**Fatty acids and other anions in baseline stool of peanut-allergic young children later not desensitized**

This stool comes from children aged one to four with peanut allergy enrolled in a randomized trial of daily peanut-flour oral immunotherapy versus oat-flour placebo. Outcomes were set by food challenges at the end of dosing and again after six months of avoidance. These baseline samples, taken before dosing, are from children who passed neither challenge, analysed in negative-ion mode.

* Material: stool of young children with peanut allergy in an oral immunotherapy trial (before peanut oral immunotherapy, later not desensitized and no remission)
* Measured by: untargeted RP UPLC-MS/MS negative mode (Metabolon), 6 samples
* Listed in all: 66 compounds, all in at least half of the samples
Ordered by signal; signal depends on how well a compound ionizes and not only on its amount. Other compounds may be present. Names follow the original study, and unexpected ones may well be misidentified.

1. Linoleic acid
2. Palmitic acid
3. Lithocholic acid
4. Stearic acid
5. FA 18:3
6. Myristic acid
7. FA 12:0
8. Palmitoleic acid
9. Butyric acid or Isobutyric acid
10. FA 17:0
11. Tyrosine
12. FA 20:1
13. Isovaleric acid
14. 4-Pyridoxic acid
15. Valeric acid
16. Malic acid
17. Uracil
18. FA 20:0
19. FA 10:0
20. Ursocholic acid
21. FA 20:2
22. Thymine
23. 3-(4-Hydroxyphenyl)lactic acid
24. N-Acetylmuramic acid
25. Phenylacetic acid
26. Thymidine
27. Isoursodeoxycholic acid
28. Uridine
29. p-Cresol sulfate
30. Glycerol
31. Histidine
32. N-Acetylmethionine
33. FA 22:1
34. Pyroglutamic acid
35. FA 16:2
36. N-Butyrylphenylalanine
37. MG 18:2
38. 2'-Deoxyuridine
39. Hypoxanthine
40. N-Acetylphenylalanine
41. 4-Methyl-2-oxopentanoic acid
42. Inosine
43. N-Acetylleucine
44. 3-Methyl-2-oxopentanoic acid
45. Azelaic acid
46. N-Propionylmethionine
47. Deoxyinosine
48. Nonadecanoic acid
49. Undecanoic acid
50. FA 6:0
51. FA 8:0
52. Sulfate (tentative)
53. N-Formylmethionine
54. Sebacic acid
55. Hexadecanedioic acid
56. Deoxyguanosine
57. Undecanedioic acid
58. LPG 16:0 (tentative)
59. 2-Hydroxysebacic acid
60. Ferulic acid
61. 3-Indoleglyoxylic acid
62. Guanosine
63. Kynurenic acid
64. Leucylglycine
65. Pyroglutamylvaline
66. Threonylphenylalanine

Long-chain fatty acids such as linoleic, palmitic and stearic acid rank at the top, together with lithocholic acid, a secondary bile acid formed when gut bacteria remove a hydroxyl group from primary bile acids. Short and branched-chain fermentation acids such as butyric, isovaleric and valeric acid also appear, as do microbially modified bile acids like ursocholic and isoursodeoxycholic acid.